Title: Proteins retained on a 30 kDa ultrafilter after 100 and 50 kDa filters, native baker's yeast lysate (1 to 254 of 2037)

Native baker's yeast lysate was passed in turn through ultrafilters with 100 and 50 kDa cutoffs. The final filtrate was concentrated on a 30 kDa filter, and this page covers what that filter retained. It should be dominated by smaller proteins and small complexes. It was digested with trypsin only, without limited proteolysis, to measure protein amounts.

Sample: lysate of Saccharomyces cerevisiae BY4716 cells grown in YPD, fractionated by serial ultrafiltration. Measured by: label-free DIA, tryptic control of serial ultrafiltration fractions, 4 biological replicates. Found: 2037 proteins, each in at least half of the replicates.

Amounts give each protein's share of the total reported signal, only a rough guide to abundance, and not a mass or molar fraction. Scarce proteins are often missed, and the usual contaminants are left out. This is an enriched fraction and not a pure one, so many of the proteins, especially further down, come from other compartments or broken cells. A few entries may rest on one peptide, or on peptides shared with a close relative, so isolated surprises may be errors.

Rank	Gene	Protein name	Share (%)	Annotated in
1	CPR1	Peptidyl-prolyl cis-trans isomerase	6.5	cytoplasm and nucleus
2	SOD1	Superoxide dismutase [Cu-Zn]	6	cytoplasm and mitochondrion
3	PGK1	Phosphoglycerate kinase	3.7	cytoplasm and mitochondrion
4	ADK1	Adenylate kinase	3.1	cytoplasm and cytosol
5	AHP1	Peroxiredoxin AHP1	3	cytoplasm
6	CPR3	Peptidyl-prolyl cis-trans isomerase C, mitochondrial	2.7	mitochondrion
7	TPI1	Triosephosphate isomerase	2.7	
8	SMT3	Ubiquitin-like protein SMT3	2	
9	MBF1	Multiprotein-bridging factor 1	1.6	cytoplasm and nucleus
10	TMA19	Translationally-controlled tumor protein homolog	1.6	cytoplasm and cytoskeleton
11	SSA2	Heat shock protein SSA2	1.5	cytoplasm and secreted
12	ADH1	Alcohol dehydrogenase 1	1.4	cytoplasm
13	MMF1	Protein MMF1, mitochondrial	1.3	mitochondrion
14	GUK1	Guanylate kinase	1.2	
15	ENO1	Enolase 1	1.1	cytoplasm
16	GPP1	Glycerol-1-phosphate phosphohydrolase 1	1	cytoplasm and nucleus
17	TRX2	Thioredoxin-2	1	cytoplasm and Golgi
18	SSB1	Ribosome-associated molecular chaperone SSB1	0.93	cytoplasm
19	TEF1	Elongation factor 1-alpha	0.88	cytoplasm and cytoskeleton
20	FBA1	Fructose-bisphosphate aldolase	0.87	
21	FPR1	FK506-binding protein 1	0.83	cytoplasm and mitochondrion
22	ZEO1	Protein ZEO1	0.77	cell membrane
23	EGD2	Nascent polypeptide-associated complex subunit alpha	0.75	cytoplasm and nucleus
24	ENO2	Enolase 2	0.74	cytoplasm
25	EFB1	Elongation factor 1-beta	0.73	
26	SBA1	Co-chaperone protein SBA1	0.72	
27	NTF2	Nuclear transport factor 2	0.69	cytoplasm
28	TIF3	Eukaryotic translation initiation factor 4B	0.62	
29	ABP1	Actin-binding protein	0.58	cytoplasm and cytoskeleton
30	HSP10	10 kDa heat shock protein, mitochondrial	0.57	mitochondrion
31	YRB1	Ran-specific GTPase-activating protein 1	0.56	cytoplasm and nucleus
32	GRX1	Glutaredoxin-1	0.56	cytoplasm and nucleus
33	COF1	Cofilin	0.53	cytoplasm and cytoskeleton
34	FCY1	Cytosine deaminase	0.51	cytoplasm and nucleus
35	VMA10	V-type proton ATPase subunit G	0.49	vacuole
36	RDL1	Thiosulfate:glutathione sulfurtransferase	0.49	mitochondrion
37	RIB3	3,4-dihydroxy-2-butanone 4-phosphate synthase	0.46	cytoplasm and nucleus
38	SSA1	Heat shock protein SSA1	0.46	cytoplasm and secreted
39	IPP1	Inorganic pyrophosphatase	0.44	cytoplasm
40	YGL242C	Ankyrin repeat-containing protein YGL242C	0.44	
41	RBL2	Tubulin-specific chaperone A	0.38	cytoplasm and cytoskeleton
42	TRX1	Thioredoxin-1	0.38	nucleus and cytoplasm
43	SEC31	Protein transport protein SEC31	0.37	cytoplasmic vesicle and copii-coated vesicle membrane
44	PAB1	Polyadenylate-binding protein, cytoplasmic and nuclear	0.36	cytoplasm and nucleus
45	GIS2	Zinc finger protein GIS2	0.36	cytoplasm
46	RTN1	Reticulon-like protein 1	0.35	endoplasmic reticulum
47	HYP2	Eukaryotic translation initiation factor 5A-1	0.35	cytoplasm
48	YLR179C	Uncharacterized protein YLR179C	0.34	
49	RPP2A	Large ribosomal subunit protein P2A	0.33	cytoplasm
50	ACT1	Actin	0.32	cytoplasm and cytoskeleton
51	GSY1/GSY2	Glycogen [starch] synthase isoform 1	0.31	
52	ESS1	Peptidyl-prolyl cis-trans isomerase ESS1	0.31	cytoplasm and nucleus
53	CCS1	Superoxide dismutase 1 copper chaperone	0.3	cytoplasm and mitochondrion
54	FPR2	Peptidyl-prolyl cis-trans isomerase FPR2	0.3	endoplasmic reticulum
55	GCV3	Glycine cleavage system H protein, mitochondrial	0.28	mitochondrion
56	HCR1	Eukaryotic translation initiation factor 3 subunit J	0.28	cytoplasm
57	MLC1	Myosin light chain 1	0.28	bud neck and bud tip
58	GPM1	Phosphoglycerate mutase 1	0.27	cytoplasm and mitochondrion
59	CMD1	Calmodulin	0.27	cytoplasm and cytoskeleton
60	SBP1	Single-stranded nucleic acid-binding protein	0.26	cytoplasm and nucleus
61	GRX2	Glutaredoxin-2	0.26	cytoplasm and mitochondrion
62	PIR1	Cell wall mannoprotein PIR1	0.25	secreted and cell wall
63	LIA1	Deoxyhypusine hydroxylase	0.25	cytoplasm and nucleus
64	SUI3	Eukaryotic translation initiation factor 2 subunit beta	0.24	cytoplasm and cytosol
65	SSC1	Import motor subunit, mitochondrial	0.24	mitochondrion
66	STM1	Suppressor protein STM1	0.24	cytoplasm and nucleus
67	HCH1	Hsp90 co-chaperone HCH1	0.23	cytoplasm and nucleus
68	SUI1	Eukaryotic translation initiation factor eIF-1	0.23	
69	BFR1	Nuclear segregation protein BFR1	0.22	
70	CPR5	Peptidyl-prolyl cis-trans isomerase D	0.22	endoplasmic reticulum
71	PIN3	[PSI+] inducibility protein 3	0.21	cytoplasm and nucleus
72	PMI40	Mannose-6-phosphate isomerase	0.21	cytoplasm
73	SHP1	UBX domain-containing protein 1	0.21	nucleus and cytoplasm
74	VMA4	V-type proton ATPase subunit E	0.2	vacuole
75	YLR257W	Uncharacterized protein YLR257W	0.2	cytoplasm
76	RPL40A/RPL40B	Ubiquitin-ribosomal protein eL40A fusion protein	0.19	cytoplasm and nucleus
77	YCL042W	Putative uncharacterized protein YCL042W	0.19	
78	RPL12A/RPL12B	Large ribosomal subunit protein uL11A	0.19	cytoplasm
79	MXR1	Peptide methionine sulfoxide reductase	0.19	
80	LSB1	LAS seventeen-binding protein 1	0.18	cytoplasm and nucleus
81	STI1	Heat shock protein STI1	0.18	cytoplasm
82	RAS2	Ras-like protein 2	0.18	cell membrane
83	ACB1	Acyl-CoA-binding protein	0.17	
84	SOL3	6-phosphogluconolactonase 3	0.17	cytoplasm and nucleus
85	SSE1	Heat shock protein homolog SSE1	0.17	cytoplasm
86	SEM1	26S proteasome complex subunit SEM1	0.16	
87	THO1	Protein THO1	0.16	
88	YKE2	Prefoldin subunit 6	0.16	nucleus
89	RAD23	UV excision repair protein RAD23	0.15	nucleus and cytoplasm
90	BGL2	Glucan 1,3-beta-glucosidase	0.15	secreted and cell wall
91	TSA1	Peroxiredoxin TSA1	0.15	cytoplasm
92	DDR48	Stress protein DDR48	0.15	
93	MRP8	Uncharacterized protein MRP8	0.14	cytoplasm
94	TY1B-DR4	Transposon Ty1-DR4 Gag-Pol polyprotein	0.14	cytoplasm and nucleus
95	HSP60	Heat shock protein 60, mitochondrial	0.14	mitochondrion
96	TIF35	Eukaryotic translation initiation factor 3 subunit G	0.14	cytoplasm
97	WWM1	WW domain-containing protein WWM1	0.13	cytoplasm and nucleus
98	SCW4	Probable family 17 glucosidase SCW4	0.13	secreted and cell wall
99	HNT1	Adenosine 5'-monophosphoramidase HNT1	0.13	
100	RTC3	Restriction of telomere capping protein 3	0.13	cytoplasm and nucleus
101	NHP6A	Non-histone chromosomal protein 6A	0.13	nucleus and chromosome
102	GLO2	Hydroxyacylglutathione hydrolase, cytoplasmic isozyme	0.13	cytoplasm
103	HAM1	Inosine triphosphate pyrophosphatase	0.13	cytoplasm and nucleus
104	EGD1	Nascent polypeptide-associated complex subunit beta-1	0.13	cytoplasm and nucleus
105	OYE2	NADPH dehydrogenase 2	0.13	cytoplasm and nucleus
106	YCR051W	Ankyrin repeat-containing protein YCR051W	0.12	
107	YDL124W	NADPH-dependent alpha-keto amide reductase	0.12	cytoplasm and nucleus
108	ADO1	Adenosine kinase	0.12	
109	HSP12	12 kDa heat shock protein	0.12	
110	SIS1	Protein SIS1	0.12	cytoplasm and nucleus
111	YMR074C	Uncharacterized protein YMR074C	0.12	
112	YEF3	Elongation factor 3A	0.12	cytoplasm and cytosol
113	GLC8	Protein GLC8	0.12	
114	YSA1	ADP-ribose pyrophosphatase	0.12	
115	HMF1	Protein HMF1	0.12	cytoplasm and nucleus
116	TIF11	Eukaryotic translation initiation factor 1A	0.11	
117	CRP1	Cruciform DNA-recognizing protein 1	0.11	
118	GPX2	Glutathione peroxidase-like peroxiredoxin 2	0.11	cytoplasm and nucleus
119	MNP1	Large ribosomal subunit protein bL12m	0.11	mitochondrion
120	THS1	Threonine--tRNA ligase, cytoplasmic	0.11	cytoplasm
121	TIF5	Eukaryotic translation initiation factor 5	0.11	
122	SCD6	Protein SCD6	0.11	cytoplasm and p-body
123	RPG1	Eukaryotic translation initiation factor 3 subunit A	0.11	cytoplasm
124	TIF1	ATP-dependent RNA helicase eIF4A	0.11	cytoplasm
125	DPS1	Aspartate--tRNA ligase, cytoplasmic	0.11	cytoplasm
126	ACP1	Acyl carrier protein, mitochondrial	0.11	mitochondrion
127	DSK2	Ubiquitin domain-containing protein DSK2	0.11	nucleus
128	ENT3	Epsin-3	0.1	cytoplasm and Golgi
129	AQR1	Probable transporter AQR1	0.1	membrane
130	ELF1	Transcription elongation factor 1	0.1	nucleus
131	RDL2	Thiosulfate sulfurtransferase RDL2, mitochondrial	0.1	mitochondrion
132	GPP2	Glycerol-1-phosphate phosphohydrolase 2	0.1	cytoplasm and nucleus
133	CDC37	Hsp90 co-chaperone Cdc37	0.1	cytoplasm
134	ACO1	Aconitate hydratase, mitochondrial	0.099	mitochondrion and cytoplasm
135	EFT1	Elongation factor 2	0.099	cytoplasm
136	UTH1	Probable secreted beta-glucosidase UTH1	0.099	mitochondrion and secreted
137	PGM2	Phosphoglucomutase 2	0.099	cytoplasm
138	PHO11/PHO12	Acid phosphatase PHO11	0.097	
139	HYR1	Glutathione peroxidase-like peroxiredoxin HYR1	0.096	cytoplasm and mitochondrion
140	YML079W	Uncharacterized protein YML079W	0.095	
141	DUT1	Deoxyuridine 5'-triphosphate nucleotidohydrolase	0.095	
142	CLC1	Clathrin light chain	0.095	cytoplasmic vesicle membrane and membrane
143	NHP6B	Non-histone chromosomal protein 6B	0.092	nucleus and chromosome
144	AIM7	Protein AIM7	0.092	cytoplasm and nucleus
145	NCR1	NPC intracellular sterol transporter 1-related protein 1	0.092	vacuole
146	NUP2	Nucleoporin NUP2	0.091	nucleus and nuclear pore complex
147	HXK2	Hexokinase-2	0.09	
148	THR4	Threonine synthase	0.09	
149	BNA1	3-hydroxyanthranilate 3,4-dioxygenase	0.089	cytoplasm and nucleus
150	YBR085C-A	Uncharacterized protein YBR085C-A	0.088	cytoplasm and nucleus
151	HSP82	ATP-dependent molecular chaperone HSP82	0.087	cytoplasm
152	TIM9	Mitochondrial import inner membrane translocase subunit TIM9	0.087	mitochondrion
153	GLO3	ADP-ribosylation factor GTPase-activating protein GLO3	0.086	Golgi
154	CCW14	Covalently-linked cell wall protein 14	0.086	secreted and cell wall
155	YAR1	Ankyrin repeat-containing protein YAR1	0.085	
156	YRA1	RNA annealing protein YRA1	0.085	nucleus
157	RPP1B	Large ribosomal subunit protein P1B	0.085	cytoplasm
158	IGO1	mRNA stability protein IGO1	0.083	
159	DEF1	RNA polymerase II degradation factor 1	0.083	cytoplasm and nucleus
160	PFK2	ATP-dependent 6-phosphofructokinase subunit beta	0.083	cytoplasm and mitochondrion
161	NSP1	Nucleoporin NSP1	0.082	nucleus and nuclear pore complex
162	TMA7	Translation machinery-associated protein 7	0.081	cytoplasm and nucleus
163	SGT2	Small glutamine-rich tetratricopeptide repeat-containing protein 2	0.08	cytoplasm
164	PGM1	Phosphoglucomutase 1	0.078	cytoplasm
165	RPP1A	Large ribosomal subunit protein P1A	0.078	cytoplasm
166	CIS3	Cell wall mannoprotein CIS3	0.078	secreted and cell wall
167	SKP1	Suppressor of kinetochore protein 1	0.077	cytoplasm and nucleus
168	RPA12	DNA-directed RNA polymerase I subunit RPA12	0.077	nucleus and nucleolus
169	PFY1	Profilin	0.076	cytoplasm and cytoskeleton
170	BMH1	Protein BMH1	0.075	
171	ARC1	tRNA-aminoacylation cofactor ARC1	0.074	cytoplasm
172	TIF4631	Eukaryotic initiation factor 4F subunit p150	0.074	cytoplasm and p-body
173	HUB1	Ubiquitin-like modifier HUB1	0.073	
174	SNF7	Vacuolar-sorting protein SNF7	0.073	cytoplasm and endosome membrane
175	ATP1	ATP synthase subunit alpha, mitochondrial	0.073	mitochondrion
176	CUE5	Ubiquitin-binding protein CUE5	0.072	cytoplasm
177	HXK1	Hexokinase-1	0.072	
178	CDC48	Cell division control protein 48	0.071	microsome and endoplasmic reticulum
179	BBC1	Myosin tail region-interacting protein MTI1	0.07	cytoplasm and cytoskeleton
180	RPO26	DNA-directed RNA polymerases I, II, and III subunit RPABC2	0.069	cytoplasm and nucleus
181	HSP31	Glutathione-independent glyoxalase HSP31	0.068	cytoplasm and p-body
182	LSB3	LAS seventeen-binding protein 3	0.068	cytoplasm
183	YPT7	Ypt/Rab-type GTPase YPT7	0.067	late endosome and vacuole
184	HRP1	Nuclear polyadenylated RNA-binding protein 4	0.067	cytoplasm and nucleus
185	CDC60	Leucine--tRNA ligase, cytoplasmic	0.066	cytoplasm
186	SCP160	Protein SCP160	0.066	endoplasmic reticulum and nucleus
187	NET1	Nucleolar protein NET1	0.066	nucleus and nucleolus
188	CPR6	Peptidyl-prolyl cis-trans isomerase CPR6	0.066	cytoplasm
189	GSP1	GTP-binding nuclear protein GSP1/CNR1	0.065	nucleus
190	SSO2	Protein SSO2	0.065	membrane
191	TRR1	Thioredoxin reductase 1	0.065	cytoplasm and mitochondrion
192	GUS1	Glutamate--tRNA ligase, cytoplasmic	0.063	cytoplasm and mitochondrion
193	VMA7	V-type proton ATPase subunit F	0.062	vacuole
194	EAP1	Protein EAP1	0.061	cytoplasm
195	DCP2	m7GpppN-mRNA hydrolase	0.061	cytoplasm and p-body
196	SSB2	Ribosome-associated molecular chaperone SSB2	0.061	cytoplasm
197	DDP1	Diphosphoinositol polyphosphate phosphohydrolase DDP1	0.061	cytoplasm and nucleus
198	AIM29	Altered inheritance rate of mitochondria protein 29	0.06	cytoplasm
199	HSP26	Heat shock protein 26	0.06	
200	RCN2	Regulator of calcineurin 2	0.06	cytoplasm
201	RPS21B	Small ribosomal subunit protein eS21B	0.06	cytoplasm
202	BAT2	Branched-chain-amino-acid aminotransferase, cytosolic	0.06	cytoplasm
203	WTM1	Transcriptional modulator WTM1	0.058	cytoplasm and nucleus
204	RPS12	Small ribosomal subunit protein eS12	0.058	cytoplasm
205	TPM1	Tropomyosin-1	0.057	cytoplasm and cytoskeleton
206	RPL7B	Large ribosomal subunit protein uL30B	0.057	cytoplasm
207	TAL1	Transaldolase	0.057	
208	TSL1	Trehalose synthase complex regulatory subunit TSL1	0.056	cytoplasm
209	UBP12	Ubiquitin carboxyl-terminal hydrolase 12	0.056	
210	SIP5	Protein SIP5	0.056	cytoplasm
211	SHS1	Seventh homolog of septin 1	0.055	membrane and bud neck
212	ENT2	Epsin-2	0.055	cytoplasm and membrane
213	SRP1	Importin subunit alpha	0.055	cytoplasm and perinuclear region
214	DID2	Vacuolar protein-sorting-associated protein 46	0.055	endosome membrane and endomembrane system
215	SPA2	Protein SPA2	0.055	cell tip
216	FRD1	Fumarate reductase 1	0.054	cytoplasm
217	MDG1	Signal transduction protein MDG1	0.054	cell membrane
218	DUG1	Cys-Gly metallodipeptidase DUG1	0.054	cytoplasm and mitochondrion
219	EFM5	Protein-lysine N-methyltransferase EFM5	0.054	cytoplasm
220	LSM6	LSM complex subunit LSM6	0.053	cytoplasm and nucleus
221	VMA1	V-type proton ATPase catalytic subunit A	0.053	vacuole
222	RPL13A	Large ribosomal subunit protein eL13A	0.052	cytoplasm
223	PBI2	Protease B inhibitor 2	0.052	cytoplasm
224	RNR2	Ribonucleoside-diphosphate reductase small chain 1	0.052	nucleus
225	YHR020W	Putative proline--tRNA ligase YHR020W	0.052	
226	GCS1	ADP-ribosylation factor GTPase-activating protein GCS1	0.051	cytoplasm and mitochondrion
227	TDH3	Glyceraldehyde-3-phosphate dehydrogenase 3	0.051	cytoplasm and mitochondrion
228	NUP60	Nucleoporin NUP60	0.051	nucleus and nuclear pore complex
229	LTP1	Low molecular weight phosphotyrosine protein phosphatase	0.05	cytoplasm
230	DUR1,2	Urea amidolyase	0.05	
231	GIM5	Prefoldin subunit 5	0.05	
232	URA6	Uridylate kinase	0.05	cytoplasm and nucleus
233	ATX1	Copper chaperone ATX1	0.05	cytoplasm
234	PAT1	Deadenylation-dependent mRNA-decapping factor PAT1	0.05	cytoplasm and nucleus
235	CHZ1	Histone H2A.Z-specific chaperone CHZ1	0.049	nucleus
236	CRN1	Coronin-like protein	0.049	
237	SHE3	SWI5-dependent HO expression protein 3	0.049	endoplasmic reticulum
238	AIM21	Altered inheritance of mitochondria protein 21	0.049	cytoplasm and cytoskeleton
239	XRN1	5'-3' exoribonuclease 1	0.049	cytoplasm and perinuclear region
240	TIF4632	Eukaryotic initiation factor 4F subunit p130	0.049	cytoplasm
241	RSC2	Chromatin structure-remodeling complex subunit RSC2	0.048	nucleus
242	GRS1	Glycine--tRNA ligase 1, mitochondrial	0.048	cytoplasm and mitochondrion
243	TYS1	Tyrosine--tRNA ligase, cytoplasmic	0.047	cytoplasm and nucleus
244	RPP2B	Large ribosomal subunit protein P2B	0.047	cytoplasm
245	ARC15	Actin-related protein 2/3 complex subunit 5	0.046	cytoplasm and cytoskeleton
246	ADI1	Acireductone dioxygenase	0.046	cytoplasm and nucleus
247	PSA1	Mannose-1-phosphate guanyltransferase	0.046	cytoplasm
248	FPR3	Peptidyl-prolyl cis-trans isomerase	0.046	nucleus and nucleolus
249	SAM4	Homocysteine S-methyltransferase 2	0.046	cytoplasm and nucleus
250	TRM112	Multifunctional methyltransferase subunit TRM112	0.046	cytoplasm and nucleus
251	ZUO1	Zuotin	0.045	cytoplasm
252	PBP4	Protein PBP4	0.045	cytoplasm and nucleus
253	INP53	Polyphosphatidylinositol phosphatase INP53	0.045	cytoplasm
254	EIS1	Eisosome protein 1	0.045	cytoplasmic granule and cell membrane

Small proteins head this list: cyclophilins CPR1 and CPR3, Cu/Zn superoxide dismutase, peroxiredoxin AHP1, adenylate kinase, SUMO (SMT3) and thioredoxins. Many of these are below the 30 kDa cutoff, and larger abundant proteins such as the Hsp70 SSA2 and enolase are still present, because ultrafiltration separates by size only approximately.